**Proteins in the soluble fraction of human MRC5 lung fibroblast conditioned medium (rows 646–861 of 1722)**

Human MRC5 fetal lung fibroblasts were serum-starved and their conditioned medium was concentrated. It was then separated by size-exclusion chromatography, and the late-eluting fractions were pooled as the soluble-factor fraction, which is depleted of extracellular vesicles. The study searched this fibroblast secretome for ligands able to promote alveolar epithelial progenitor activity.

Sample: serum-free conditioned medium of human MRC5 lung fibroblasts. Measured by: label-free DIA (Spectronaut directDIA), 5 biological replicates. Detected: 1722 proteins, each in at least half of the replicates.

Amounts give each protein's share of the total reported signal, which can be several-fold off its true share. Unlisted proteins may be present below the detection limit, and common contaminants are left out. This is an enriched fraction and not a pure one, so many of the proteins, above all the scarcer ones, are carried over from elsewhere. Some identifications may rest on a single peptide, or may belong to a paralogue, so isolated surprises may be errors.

{"Symbol": "FAM111B", "Description": "Serine protease FAM111B", "Amount (ppm)": 120, "Usual location": ""}
{"Symbol": "DARS1", "Description": "Aspartate--tRNA ligase, cytoplasmic", "Amount (ppm)": 120, "Usual location": "cytoplasm and cytosol"}
{"Symbol": "COPS5", "Description": "COP9 signalosome complex subunit 5", "Amount (ppm)": 120, "Usual location": "cytoplasm and cytosol"}
{"Symbol": "RAB13", "Description": "Ras-related protein Rab-13", "Amount (ppm)": 120, "Usual location": "cell membrane and cytoplasmic vesicle membrane"}
{"Symbol": "MAN2A1", "Description": "Alpha-mannosidase 2", "Amount (ppm)": 120, "Usual location": "Golgi"}
{"Symbol": "BHMT", "Description": "Betaine--homocysteine S-methyltransferase 1", "Amount (ppm)": 120, "Usual location": "cytoplasm and cytosol"}
{"Symbol": "EXTL2", "Description": "Exostosin-like 2", "Amount (ppm)": 120, "Usual location": "endoplasmic reticulum and secreted"}
{"Symbol": "RARS1", "Description": "Arginine--tRNA ligase, cytoplasmic", "Amount (ppm)": 120, "Usual location": "cytoplasm and cytosol"}
{"Symbol": "AMPD2", "Description": "AMP deaminase 2", "Amount (ppm)": 120, "Usual location": ""}
{"Symbol": "CDC37", "Description": "Hsp90 co-chaperone Cdc37", "Amount (ppm)": 120, "Usual location": "cytoplasm"}
{"Symbol": "STC1", "Description": "Stanniocalcin-1", "Amount (ppm)": 120, "Usual location": "secreted"}
{"Symbol": "PEBP1", "Description": "Phosphatidylethanolamine-binding protein 1", "Amount (ppm)": 120, "Usual location": "cytoplasm"}
{"Symbol": "STIP1", "Description": "Stress-induced-phosphoprotein 1", "Amount (ppm)": 120, "Usual location": "cytoplasm and nucleus"}
{"Symbol": "ANP32A", "Description": "Acidic leucine-rich nuclear phosphoprotein 32 family member A", "Amount (ppm)": 120, "Usual location": "nucleus and cytoplasm"}
{"Symbol": "MCM2", "Description": "DNA replication licensing factor MCM2", "Amount (ppm)": 120, "Usual location": "nucleus and chromosome"}
{"Symbol": "PRDX2", "Description": "Peroxiredoxin-2", "Amount (ppm)": 120, "Usual location": "cytoplasm"}
{"Symbol": "PRPF19", "Description": "Pre-mRNA-processing factor 19", "Amount (ppm)": 120, "Usual location": "nucleus and nucleoplasm"}
{"Symbol": "CBLN4", "Description": "Cerebellin-4", "Amount (ppm)": 120, "Usual location": "secreted and synapse"}
{"Symbol": "TRIM28", "Description": "Transcription intermediary factor 1-beta", "Amount (ppm)": 120, "Usual location": "nucleus"}
{"Symbol": "MAN1A1", "Description": "Mannosyl-oligosaccharide 1,2-alpha-mannosidase IA", "Amount (ppm)": 120, "Usual location": "Golgi"}
{"Symbol": "ERP44", "Description": "Endoplasmic reticulum resident protein 44", "Amount (ppm)": 120, "Usual location": "endoplasmic reticulum"}
{"Symbol": "ELAC2", "Description": "Zinc phosphodiesterase ELAC protein 2", "Amount (ppm)": 120, "Usual location": "mitochondrion and nucleus"}
{"Symbol": "AP2S1", "Description": "AP-2 complex subunit sigma", "Amount (ppm)": 120, "Usual location": "cell membrane and membrane"}
{"Symbol": "MAPK1", "Description": "Mitogen-activated protein kinase 1", "Amount (ppm)": 120, "Usual location": "cytoplasm and cytoskeleton"}
{"Symbol": "DHX9", "Description": "ATP-dependent RNA helicase A", "Amount (ppm)": 120, "Usual location": "nucleus and nucleoplasm"}
{"Symbol": "SEC24C", "Description": "Protein transport protein Sec24C", "Amount (ppm)": 120, "Usual location": "cytoplasmic vesicle and copii-coated vesicle membrane"}
{"Symbol": "RPL35A", "Description": "Large ribosomal subunit protein eL33", "Amount (ppm)": 120, "Usual location": "cytoplasm"}
{"Symbol": "CPA1/CPB1", "Description": "Carboxypeptidase A1", "Amount (ppm)": 120, "Usual location": "secreted"}
{"Symbol": "TGFB2", "Description": "Transforming growth factor beta-2 proprotein", "Amount (ppm)": 120, "Usual location": "secreted and extracellular space"}
{"Symbol": "NAA25", "Description": "N-alpha-acetyltransferase 25, NatB auxiliary subunit", "Amount (ppm)": 120, "Usual location": "cytoplasm"}
{"Symbol": "HLA-C", "Description": "HLA class I histocompatibility antigen, C alpha chain", "Amount (ppm)": 120, "Usual location": "cell membrane and endoplasmic reticulum"}
{"Symbol": "HK1", "Description": "Hexokinase-1", "Amount (ppm)": 120, "Usual location": "mitochondrion and cytoplasm"}
{"Symbol": "RPLP1", "Description": "Large ribosomal subunit protein P1", "Amount (ppm)": 120, "Usual location": ""}
{"Symbol": "FKBP9", "Description": "Peptidyl-prolyl cis-trans isomerase FKBP9", "Amount (ppm)": 120, "Usual location": "endoplasmic reticulum"}
{"Symbol": "KIF5B", "Description": "Kinesin-1 heavy chain", "Amount (ppm)": 110, "Usual location": "cytoplasm and cytoskeleton"}
{"Symbol": "NT5E", "Description": "5'-nucleotidase", "Amount (ppm)": 110, "Usual location": "cell membrane"}
{"Symbol": "NRDC", "Description": "Nardilysin", "Amount (ppm)": 110, "Usual location": "mitochondrion and cell projection"}
{"Symbol": "YBX1", "Description": "Y-box-binding protein 1", "Amount (ppm)": 110, "Usual location": "cytoplasm and nucleus"}
{"Symbol": "GSTM3", "Description": "Glutathione S-transferase Mu 3", "Amount (ppm)": 110, "Usual location": "cytoplasm"}
{"Symbol": "CHID1", "Description": "Chitinase domain-containing protein 1", "Amount (ppm)": 110, "Usual location": "secreted and lysosome"}
{"Symbol": "BZW2", "Description": "eIF5-mimic protein 1", "Amount (ppm)": 110, "Usual location": "cytoplasm"}
{"Symbol": "SF3B3", "Description": "Splicing factor 3B subunit 3", "Amount (ppm)": 110, "Usual location": "nucleus"}
{"Symbol": "GGH", "Description": "Gamma-glutamyl hydrolase", "Amount (ppm)": 110, "Usual location": "secreted and extracellular space"}
{"Symbol": "PLXDC2", "Description": "Plexin domain-containing protein 2", "Amount (ppm)": 110, "Usual location": "membrane"}
{"Symbol": "USP14", "Description": "Ubiquitin carboxyl-terminal hydrolase 14", "Amount (ppm)": 110, "Usual location": "cytoplasm and cell membrane"}
{"Symbol": "HIBADH", "Description": "3-hydroxyisobutyrate dehydrogenase, mitochondrial", "Amount (ppm)": 110, "Usual location": "mitochondrion"}
{"Symbol": "NUDCD1", "Description": "NudC domain-containing protein 1", "Amount (ppm)": 110, "Usual location": "cytoplasm and nucleus"}
{"Symbol": "GLB1", "Description": "Beta-galactosidase", "Amount (ppm)": 110, "Usual location": "lysosome and cytoplasm"}
{"Symbol": "ARHGDIA", "Description": "Rho GDP-dissociation inhibitor 1", "Amount (ppm)": 110, "Usual location": "cytoplasm"}
{"Symbol": "RAB5C", "Description": "Ras-related protein Rab-5C", "Amount (ppm)": 110, "Usual location": "cell membrane and early endosome membrane"}
{"Symbol": "SGSH", "Description": "N-sulphoglucosamine sulphohydrolase", "Amount (ppm)": 110, "Usual location": "lysosome"}
{"Symbol": "RPS7", "Description": "Small ribosomal subunit protein eS7", "Amount (ppm)": 110, "Usual location": "cytoplasm and cytoskeleton"}
{"Symbol": "ITGAV", "Description": "Integrin alpha-V", "Amount (ppm)": 110, "Usual location": "cell membrane and cell junction"}
{"Symbol": "DCTN2", "Description": "Dynactin subunit 2", "Amount (ppm)": 110, "Usual location": "cytoplasm and cytoskeleton"}
{"Symbol": "ABI3BP", "Description": "Target of Nesh-SH3", "Amount (ppm)": 110, "Usual location": "secreted"}
{"Symbol": "ARPC3", "Description": "Actin-related protein 2/3 complex subunit 3", "Amount (ppm)": 110, "Usual location": "cytoplasm and cytoskeleton"}
{"Symbol": "HNRNPH1", "Description": "Heterogeneous nuclear ribonucleoprotein H", "Amount (ppm)": 110, "Usual location": "nucleus and nucleoplasm"}
{"Symbol": "NOTCH3", "Description": "Neurogenic locus notch homolog protein 3", "Amount (ppm)": 110, "Usual location": "cell membrane and nucleus"}
{"Symbol": "SCRN1", "Description": "Secernin-1", "Amount (ppm)": 110, "Usual location": "cytoplasm"}
{"Symbol": "LANCL1", "Description": "Glutathione S-transferase LANCL1", "Amount (ppm)": 110, "Usual location": "cytoplasm and cell membrane"}
{"Symbol": "CMBL", "Description": "Carboxymethylenebutenolidase homolog", "Amount (ppm)": 110, "Usual location": "cytoplasm and cytosol"}
{"Symbol": "OGN", "Description": "Mimecan", "Amount (ppm)": 110, "Usual location": "secreted and extracellular space"}
{"Symbol": "AHNAK", "Description": "Neuroblast differentiation-associated protein AHNAK", "Amount (ppm)": 110, "Usual location": "nucleus"}
{"Symbol": "VPS26A", "Description": "Vacuolar protein sorting-associated protein 26A", "Amount (ppm)": 110, "Usual location": "cytoplasm and endosome membrane"}
{"Symbol": "GPC6", "Description": "Glypican-6", "Amount (ppm)": 110, "Usual location": "cell membrane and secreted"}
{"Symbol": "COLGALT1", "Description": "Procollagen galactosyltransferase 1", "Amount (ppm)": 110, "Usual location": "endoplasmic reticulum"}
{"Symbol": "PRDX3", "Description": "Thioredoxin-dependent peroxide reductase, mitochondrial", "Amount (ppm)": 110, "Usual location": "mitochondrion and cytoplasm"}
{"Symbol": "PHGDH", "Description": "D-3-phosphoglycerate dehydrogenase", "Amount (ppm)": 110, "Usual location": ""}
{"Symbol": "CAT", "Description": "Catalase", "Amount (ppm)": 110, "Usual location": "peroxisome"}
{"Symbol": "NTN4", "Description": "Netrin-4", "Amount (ppm)": 110, "Usual location": "secreted and extracellular space"}
{"Symbol": "SEMA5A", "Description": "Semaphorin-5A", "Amount (ppm)": 110, "Usual location": "membrane"}
{"Symbol": "ANXA1", "Description": "Annexin A1", "Amount (ppm)": 110, "Usual location": "nucleus and cytoplasm"}
{"Symbol": "TAGLN", "Description": "Transgelin", "Amount (ppm)": 110, "Usual location": "cytoplasm"}
{"Symbol": "RAP1A", "Description": "Ras-related protein Rap-1A", "Amount (ppm)": 110, "Usual location": "cell membrane and cytoplasm"}
{"Symbol": "SLC3A2", "Description": "Amino acid transporter heavy chain SLC3A2", "Amount (ppm)": 110, "Usual location": "apical cell membrane and cell membrane"}
{"Symbol": "SELENBP1", "Description": "Methanethiol oxidase", "Amount (ppm)": 110, "Usual location": "nucleus and cytoplasm"}
{"Symbol": "DDX42", "Description": "ATP-dependent RNA helicase DDX42", "Amount (ppm)": 110, "Usual location": "cytoplasm and nucleus"}
{"Symbol": "FDPS", "Description": "Farnesyl pyrophosphate synthase", "Amount (ppm)": 110, "Usual location": "cytoplasm"}
{"Symbol": "GSTA1/GSTA2/GSTA3", "Description": "Glutathione S-transferase A1", "Amount (ppm)": 110, "Usual location": "cytoplasm"}
{"Symbol": "C1QBP", "Description": "Complement component 1 Q subcomponent-binding protein, mitochondrial", "Amount (ppm)": 110, "Usual location": "mitochondrion and nucleus"}
{"Symbol": "PTGDS", "Description": "Prostaglandin-H2 D-isomerase", "Amount (ppm)": 110, "Usual location": "rough endoplasmic reticulum and nucleus"}
{"Symbol": "ASPH", "Description": "Aspartyl/asparaginyl beta-hydroxylase", "Amount (ppm)": 100, "Usual location": "endoplasmic reticulum and sarcoplasmic reticulum membrane"}
{"Symbol": "CALM1/CALM2/CALM3", "Description": "Calmodulin-1", "Amount (ppm)": 100, "Usual location": "cytoplasm and cytoskeleton"}
{"Symbol": "PSMD2", "Description": "26S proteasome non-ATPase regulatory subunit 2", "Amount (ppm)": 100, "Usual location": ""}
{"Symbol": "SARS1", "Description": "Serine--tRNA ligase, cytoplasmic", "Amount (ppm)": 100, "Usual location": "cytoplasm and nucleus"}
{"Symbol": "RPS18", "Description": "Small ribosomal subunit protein uS13", "Amount (ppm)": 100, "Usual location": "cytoplasm"}
{"Symbol": "RUVBL2", "Description": "RuvB-like 2", "Amount (ppm)": 100, "Usual location": "nucleus and nucleoplasm"}
{"Symbol": "SH3BGRL3", "Description": "SH3 domain-binding glutamic acid-rich-like protein 3", "Amount (ppm)": 100, "Usual location": "cytoplasm and cytosol"}
{"Symbol": "DSTN", "Description": "Destrin", "Amount (ppm)": 100, "Usual location": ""}
{"Symbol": "PSME2", "Description": "Proteasome activator complex subunit 2", "Amount (ppm)": 100, "Usual location": ""}
{"Symbol": "ATL3", "Description": "Atlastin-3", "Amount (ppm)": 100, "Usual location": "endoplasmic reticulum"}
{"Symbol": "KNTC1", "Description": "Kinetochore-associated protein 1", "Amount (ppm)": 100, "Usual location": "cytoplasm and nucleus"}
{"Symbol": "PSMD7", "Description": "26S proteasome non-ATPase regulatory subunit 7", "Amount (ppm)": 100, "Usual location": ""}
{"Symbol": "ANGPT1", "Description": "Angiopoietin-1", "Amount (ppm)": 100, "Usual location": "secreted"}
{"Symbol": "EIF3D", "Description": "Eukaryotic translation initiation factor 3 subunit D", "Amount (ppm)": 100, "Usual location": "cytoplasm"}
{"Symbol": "PITRM1", "Description": "Presequence protease, mitochondrial", "Amount (ppm)": 100, "Usual location": "mitochondrion"}
{"Symbol": "KCNS1", "Description": "Delayed-rectifier potassium channel regulatory subunit KCNS1", "Amount (ppm)": 100, "Usual location": "cell membrane"}
{"Symbol": "HNRNPF", "Description": "Heterogeneous nuclear ribonucleoprotein F", "Amount (ppm)": 100, "Usual location": "nucleus and nucleoplasm"}
{"Symbol": "PRKCSH", "Description": "Glucosidase 2 subunit beta", "Amount (ppm)": 100, "Usual location": "endoplasmic reticulum"}
{"Symbol": "GYG1", "Description": "Glycogenin-1", "Amount (ppm)": 100, "Usual location": "cytoplasm and nucleus"}
{"Symbol": "RPL11", "Description": "Large ribosomal subunit protein uL5", "Amount (ppm)": 100, "Usual location": "nucleus and nucleolus"}
{"Symbol": "ADSL", "Description": "Adenylosuccinate lyase", "Amount (ppm)": 100, "Usual location": ""}
{"Symbol": "KPNA3", "Description": "Importin subunit alpha-4", "Amount (ppm)": 100, "Usual location": "cytoplasm and nucleus"}
{"Symbol": "PDGFRB", "Description": "Platelet-derived growth factor receptor beta", "Amount (ppm)": 100, "Usual location": "cell membrane and cytoplasmic vesicle"}
{"Symbol": "ALDH9A1", "Description": "4-trimethylaminobutyraldehyde dehydrogenase", "Amount (ppm)": 100, "Usual location": "cytoplasm and cytosol"}
{"Symbol": "MFAP2", "Description": "Microfibrillar-associated protein 2", "Amount (ppm)": 100, "Usual location": "secreted and extracellular space"}
{"Symbol": "SRSF11", "Description": "Serine/arginine-rich splicing factor 11", "Amount (ppm)": 100, "Usual location": "nucleus"}
{"Symbol": "PSME1", "Description": "Proteasome activator complex subunit 1", "Amount (ppm)": 99, "Usual location": ""}
{"Symbol": "PPP2R2A", "Description": "Serine/threonine-protein phosphatase 2A 55 kDa regulatory subunit B alpha isoform", "Amount (ppm)": 99, "Usual location": ""}
{"Symbol": "ESYT1", "Description": "Extended synaptotagmin-1", "Amount (ppm)": 99, "Usual location": "endoplasmic reticulum and cell membrane"}
{"Symbol": "ZYX", "Description": "Zyxin", "Amount (ppm)": 99, "Usual location": "cytoplasm and cytoskeleton"}
{"Symbol": "SDF4", "Description": "45 kDa calcium-binding protein", "Amount (ppm)": 98, "Usual location": "Golgi and cytoplasm"}
{"Symbol": "RPS4X", "Description": "Small ribosomal subunit protein eS4, X isoform", "Amount (ppm)": 98, "Usual location": "cytoplasm and nucleus"}
{"Symbol": "MAT2B", "Description": "Methionine adenosyltransferase 2 subunit beta", "Amount (ppm)": 98, "Usual location": ""}
{"Symbol": "FAP", "Description": "Prolyl endopeptidase FAP", "Amount (ppm)": 98, "Usual location": "cell surface and cell membrane"}
{"Symbol": "PSMB9", "Description": "Proteasome subunit beta type-9", "Amount (ppm)": 98, "Usual location": "cytoplasm and nucleus"}
{"Symbol": "CASP3", "Description": "Caspase-3", "Amount (ppm)": 98, "Usual location": "cytoplasm"}
{"Symbol": "ATP5F1A", "Description": "ATP synthase F(1) complex subunit alpha, mitochondrial", "Amount (ppm)": 98, "Usual location": "mitochondrion and cell membrane"}
{"Symbol": "MTAP", "Description": "S-methyl-5'-thioadenosine phosphorylase", "Amount (ppm)": 98, "Usual location": "cytoplasm and nucleus"}
{"Symbol": "TBRG4", "Description": "FAST kinase domain-containing protein 4", "Amount (ppm)": 98, "Usual location": "mitochondrion"}
{"Symbol": "COPB1", "Description": "Coatomer subunit beta", "Amount (ppm)": 98, "Usual location": "cytoplasm and Golgi"}
{"Symbol": "UBA3", "Description": "NEDD8-activating enzyme E1 catalytic subunit", "Amount (ppm)": 98, "Usual location": ""}
{"Symbol": "DTD1", "Description": "D-aminoacyl-tRNA deacylase 1", "Amount (ppm)": 98, "Usual location": "nucleus and cytoplasm"}
{"Symbol": "AP2A2", "Description": "AP-2 complex subunit alpha-2", "Amount (ppm)": 97, "Usual location": "cell membrane and membrane"}
{"Symbol": "EHD3", "Description": "EH domain-containing protein 3", "Amount (ppm)": 97, "Usual location": "recycling endosome membrane and cell membrane"}
{"Symbol": "COPS8", "Description": "COP9 signalosome complex subunit 8", "Amount (ppm)": 97, "Usual location": "cytoplasm and nucleus"}
{"Symbol": "SRM", "Description": "Spermidine synthase", "Amount (ppm)": 97, "Usual location": ""}
{"Symbol": "PLD3", "Description": "5'-3' exonuclease PLD3", "Amount (ppm)": 97, "Usual location": "endoplasmic reticulum and lysosome"}
{"Symbol": "H2BC12/H2BC12L/H2BC5/…", "Description": "Histone H2B type 1-K", "Amount (ppm)": 97, "Usual location": "nucleus and chromosome"}
{"Symbol": "NASP", "Description": "Nuclear autoantigenic sperm protein", "Amount (ppm)": 97, "Usual location": "cytoplasm and nucleus"}
{"Symbol": "PSMD13", "Description": "26S proteasome non-ATPase regulatory subunit 13", "Amount (ppm)": 96, "Usual location": ""}
{"Symbol": "RCN1", "Description": "Reticulocalbin-1", "Amount (ppm)": 96, "Usual location": "endoplasmic reticulum"}
{"Symbol": "CUL4B", "Description": "Cullin-4B", "Amount (ppm)": 96, "Usual location": "cytoplasm and nucleus"}
{"Symbol": "RBX1", "Description": "E3 ubiquitin-protein ligase RBX1", "Amount (ppm)": 95, "Usual location": "cytoplasm and nucleus"}
{"Symbol": "LEMD2", "Description": "LEM domain-containing protein 2", "Amount (ppm)": 95, "Usual location": "nucleus and cytoplasm"}
{"Symbol": "COPS2", "Description": "COP9 signalosome complex subunit 2", "Amount (ppm)": 95, "Usual location": "cytoplasm and nucleus"}
{"Symbol": "ADAMTS12", "Description": "A disintegrin and metalloproteinase with thrombospondin motifs 12", "Amount (ppm)": 94, "Usual location": "secreted and extracellular space"}
{"Symbol": "HSPA9", "Description": "Stress-70 protein, mitochondrial", "Amount (ppm)": 94, "Usual location": "mitochondrion and nucleus"}
{"Symbol": "TUBB1", "Description": "Tubulin beta-1 chain", "Amount (ppm)": 94, "Usual location": "cytoplasm and cytoskeleton"}
{"Symbol": "PRPF8", "Description": "Pre-mRNA-processing-splicing factor 8", "Amount (ppm)": 93, "Usual location": "nucleus"}
{"Symbol": "XYLT2", "Description": "Xylosyltransferase 2", "Amount (ppm)": 93, "Usual location": "Golgi and secreted"}
{"Symbol": "PSMD5", "Description": "26S proteasome non-ATPase regulatory subunit 5", "Amount (ppm)": 93, "Usual location": ""}
{"Symbol": "ASL", "Description": "Argininosuccinate lyase", "Amount (ppm)": 93, "Usual location": ""}
{"Symbol": "ATAD3A", "Description": "ATPase family AAA domain-containing protein 3A", "Amount (ppm)": 93, "Usual location": "mitochondrion"}
{"Symbol": "RNASE4", "Description": "Ribonuclease 4", "Amount (ppm)": 93, "Usual location": "secreted"}
{"Symbol": "AKR1B10", "Description": "Aldo-keto reductase family 1 member B10", "Amount (ppm)": 93, "Usual location": "lysosome and secreted"}
{"Symbol": "ATP5PD", "Description": "ATP synthase peripheral stalk subunit d, mitochondrial", "Amount (ppm)": 93, "Usual location": "mitochondrion"}
{"Symbol": "GLOD4", "Description": "Glyoxalase domain-containing protein 4", "Amount (ppm)": 93, "Usual location": "mitochondrion"}
{"Symbol": "PSMB8", "Description": "Proteasome subunit beta type-8", "Amount (ppm)": 92, "Usual location": "cytoplasm and nucleus"}
{"Symbol": "CPS1", "Description": "Carbamoyl-phosphate synthase [ammonia], mitochondrial", "Amount (ppm)": 92, "Usual location": "mitochondrion and nucleus"}
{"Symbol": "NOMO3/NOMO1/NOMO2", "Description": "BOS complex subunit NOMO3", "Amount (ppm)": 92, "Usual location": "endoplasmic reticulum"}
{"Symbol": "M6PR", "Description": "Cation-dependent mannose-6-phosphate receptor", "Amount (ppm)": 92, "Usual location": "lysosome"}
{"Symbol": "RAB5B", "Description": "Ras-related protein Rab-5B", "Amount (ppm)": 92, "Usual location": "cell membrane and early endosome membrane"}
{"Symbol": "CCT6B", "Description": "T-complex protein 1 subunit zeta-2", "Amount (ppm)": 91, "Usual location": "cytoplasm"}
{"Symbol": "TNFAIP6", "Description": "Tumor necrosis factor-inducible gene 6 protein", "Amount (ppm)": 91, "Usual location": "secreted"}
{"Symbol": "DDX17", "Description": "Probable ATP-dependent RNA helicase DDX17", "Amount (ppm)": 91, "Usual location": "nucleus and nucleolus"}
{"Symbol": "DNM2", "Description": "Dynamin-2", "Amount (ppm)": 91, "Usual location": "cytoplasm and cytoskeleton"}
{"Symbol": "PPP1CB", "Description": "Serine/threonine-protein phosphatase PP1-beta catalytic subunit", "Amount (ppm)": 91, "Usual location": "cytoplasm and nucleus"}
{"Symbol": "LAMA5", "Description": "Laminin subunit alpha-5", "Amount (ppm)": 90, "Usual location": "secreted and extracellular space"}
{"Symbol": "NIF3L1", "Description": "NIF3-like protein 1", "Amount (ppm)": 90, "Usual location": "cytoplasm and nucleus"}
{"Symbol": "SF3B1", "Description": "Splicing factor 3B subunit 1", "Amount (ppm)": 90, "Usual location": "nucleus"}
{"Symbol": "TNFRSF11B", "Description": "Tumor necrosis factor receptor superfamily member 11B", "Amount (ppm)": 90, "Usual location": "secreted"}
{"Symbol": "F9", "Description": "Coagulation factor IX", "Amount (ppm)": 90, "Usual location": "secreted"}
{"Symbol": "SCRN2", "Description": "Secernin-2", "Amount (ppm)": 90, "Usual location": ""}
{"Symbol": "GLA", "Description": "Alpha-galactosidase A", "Amount (ppm)": 90, "Usual location": "lysosome"}
{"Symbol": "AKR1A1", "Description": "Aldo-keto reductase family 1 member A1", "Amount (ppm)": 90, "Usual location": "cytoplasm and cytosol"}
{"Symbol": "TNPO2", "Description": "Transportin-2", "Amount (ppm)": 89, "Usual location": "cytoplasm and nucleus"}
{"Symbol": "EHD2", "Description": "EH domain-containing protein 2", "Amount (ppm)": 89, "Usual location": "cell membrane and membrane"}
{"Symbol": "EIF4A1", "Description": "Eukaryotic initiation factor 4A-I", "Amount (ppm)": 89, "Usual location": "cytoplasm and perinuclear region"}
{"Symbol": "PPP6R3", "Description": "Serine/threonine-protein phosphatase 6 regulatory subunit 3", "Amount (ppm)": 89, "Usual location": "cytoplasm and nucleus"}
{"Symbol": "CP", "Description": "Ceruloplasmin", "Amount (ppm)": 89, "Usual location": "secreted"}
{"Symbol": "EIF3I", "Description": "Eukaryotic translation initiation factor 3 subunit I", "Amount (ppm)": 88, "Usual location": "cytoplasm"}
{"Symbol": "PSMC5", "Description": "26S proteasome regulatory subunit 8", "Amount (ppm)": 88, "Usual location": "cytoplasm and nucleus"}
{"Symbol": "MYLK", "Description": "Myosin light chain kinase, smooth muscle", "Amount (ppm)": 88, "Usual location": "cytoplasm and cell projection"}
{"Symbol": "RPS20", "Description": "Small ribosomal subunit protein uS10", "Amount (ppm)": 88, "Usual location": "cytoplasm"}
{"Symbol": "EIF3A", "Description": "Eukaryotic translation initiation factor 3 subunit A", "Amount (ppm)": 88, "Usual location": "cytoplasm"}
{"Symbol": "GALNS", "Description": "N-acetylgalactosamine-6-sulfatase", "Amount (ppm)": 87, "Usual location": "lysosome"}
{"Symbol": "GMPS", "Description": "GMP synthase [glutamine-hydrolyzing]", "Amount (ppm)": 86, "Usual location": "cytoplasm and cytosol"}
{"Symbol": "CCN1", "Description": "CCN family member 1", "Amount (ppm)": 86, "Usual location": "secreted"}
{"Symbol": "TUBB3", "Description": "Tubulin beta-3 chain", "Amount (ppm)": 86, "Usual location": "cytoplasm and cytoskeleton"}
{"Symbol": "PSMD6", "Description": "26S proteasome non-ATPase regulatory subunit 6", "Amount (ppm)": 86, "Usual location": ""}
{"Symbol": "HNRNPA1", "Description": "Heterogeneous nuclear ribonucleoprotein A1", "Amount (ppm)": 85, "Usual location": "nucleus and cytoplasm"}
{"Symbol": "FTH1", "Description": "Ferritin heavy chain", "Amount (ppm)": 85, "Usual location": "cytoplasm and lysosome"}
{"Symbol": "AP1B1", "Description": "AP-1 complex subunit beta-1", "Amount (ppm)": 85, "Usual location": "Golgi and cytoplasmic vesicle"}
{"Symbol": "ATP6V1A", "Description": "V-type proton ATPase catalytic subunit A", "Amount (ppm)": 85, "Usual location": "cytoplasm and cytosol"}
{"Symbol": "MAP4", "Description": "Microtubule-associated protein 4", "Amount (ppm)": 85, "Usual location": "cytoplasm and cytoskeleton"}
{"Symbol": "SUPT16H", "Description": "FACT complex subunit SPT16", "Amount (ppm)": 85, "Usual location": "nucleus and chromosome"}
{"Symbol": "AP1M1", "Description": "AP-1 complex subunit mu-1", "Amount (ppm)": 85, "Usual location": "Golgi and cytoplasmic vesicle"}
{"Symbol": "ALAD", "Description": "Delta-aminolevulinic acid dehydratase", "Amount (ppm)": 85, "Usual location": "cytoplasm and cytosol"}
{"Symbol": "RPS27L", "Description": "Ribosomal protein eS27-like", "Amount (ppm)": 84, "Usual location": ""}
{"Symbol": "EIF4A3", "Description": "Eukaryotic initiation factor 4A-III", "Amount (ppm)": 84, "Usual location": "nucleus and cytoplasm"}
{"Symbol": "RPL14", "Description": "Large ribosomal subunit protein eL14", "Amount (ppm)": 84, "Usual location": "cytoplasm"}
{"Symbol": "P4HA2", "Description": "Prolyl 4-hydroxylase subunit alpha-2", "Amount (ppm)": 84, "Usual location": "endoplasmic reticulum"}
{"Symbol": "PRKDC", "Description": "DNA-dependent protein kinase catalytic subunit", "Amount (ppm)": 84, "Usual location": "nucleus and nucleolus"}
{"Symbol": "PDCD6IP", "Description": "Programmed cell death 6-interacting protein", "Amount (ppm)": 84, "Usual location": "cytoplasm and cytosol"}
{"Symbol": "RPS11", "Description": "Small ribosomal subunit protein uS17", "Amount (ppm)": 84, "Usual location": "cytoplasm and nucleus"}
{"Symbol": "SYNCRIP", "Description": "Heterogeneous nuclear ribonucleoprotein Q", "Amount (ppm)": 84, "Usual location": "cytoplasm and microsome"}
{"Symbol": "PTPRF", "Description": "Receptor-type tyrosine-protein phosphatase F", "Amount (ppm)": 83, "Usual location": "membrane"}
{"Symbol": "PMPCB", "Description": "Mitochondrial-processing peptidase subunit beta", "Amount (ppm)": 83, "Usual location": "mitochondrion"}
{"Symbol": "CPB2", "Description": "Carboxypeptidase B2", "Amount (ppm)": 83, "Usual location": "secreted"}
{"Symbol": "HSPE1", "Description": "10 kDa heat shock protein, mitochondrial", "Amount (ppm)": 83, "Usual location": "mitochondrion"}
{"Symbol": "XPOT", "Description": "Exportin-T", "Amount (ppm)": 82, "Usual location": "nucleus and cytoplasm"}
{"Symbol": "CDC42", "Description": "Cell division control protein 42 homolog", "Amount (ppm)": 82, "Usual location": "cell membrane and cytoplasm"}
{"Symbol": "SNRPE", "Description": "Small nuclear ribonucleoprotein E", "Amount (ppm)": 82, "Usual location": "cytoplasm and cytosol"}
{"Symbol": "PRSS23", "Description": "Serine protease 23", "Amount (ppm)": 82, "Usual location": "secreted"}
{"Symbol": "AKR7A2", "Description": "Aflatoxin B1 aldehyde reductase member 2", "Amount (ppm)": 81, "Usual location": "mitochondrion and Golgi"}
{"Symbol": "RPL3", "Description": "Large ribosomal subunit protein uL3", "Amount (ppm)": 81, "Usual location": "nucleus and nucleolus"}
{"Symbol": "CORO1B", "Description": "Coronin-1B", "Amount (ppm)": 81, "Usual location": "cytoplasm and cytoskeleton"}
{"Symbol": "PLA2G15", "Description": "Lysosomal phospholipase A and acyltransferase", "Amount (ppm)": 81, "Usual location": "lysosome and secreted"}
{"Symbol": "PSMD4", "Description": "26S proteasome non-ATPase regulatory subunit 4", "Amount (ppm)": 81, "Usual location": ""}
{"Symbol": "BLVRA", "Description": "Biliverdin reductase A", "Amount (ppm)": 81, "Usual location": "cytoplasm and cytosol"}
{"Symbol": "PPA2", "Description": "Inorganic pyrophosphatase 2, mitochondrial", "Amount (ppm)": 80, "Usual location": "mitochondrion"}
{"Symbol": "CHST14", "Description": "Carbohydrate sulfotransferase 14", "Amount (ppm)": 80, "Usual location": "Golgi"}
{"Symbol": "PRCP", "Description": "Lysosomal Pro-X carboxypeptidase", "Amount (ppm)": 80, "Usual location": "lysosome"}
{"Symbol": "MAP2K1", "Description": "Dual specificity mitogen-activated protein kinase kinase 1", "Amount (ppm)": 80, "Usual location": "cytoplasm and cytoskeleton"}
{"Symbol": "NAGA", "Description": "Alpha-N-acetylgalactosaminidase", "Amount (ppm)": 80, "Usual location": "lysosome"}